== 5571126, Protein transport protein Sec31A in Aedes aegypti [A0A1S4EYZ4] ==

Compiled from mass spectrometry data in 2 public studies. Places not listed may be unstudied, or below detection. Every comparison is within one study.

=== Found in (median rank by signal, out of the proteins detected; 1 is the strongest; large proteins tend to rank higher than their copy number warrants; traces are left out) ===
  testis (Aedes aegypti with Wolbachia pipientis); rank 940 of 2400 (1 study)
  Aag-2 cells; rank 990 of 1400 (1 study)

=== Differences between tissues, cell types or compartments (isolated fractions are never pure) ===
  Aedes aegypti; early embryo vs testis: 8.2x lower (n=3)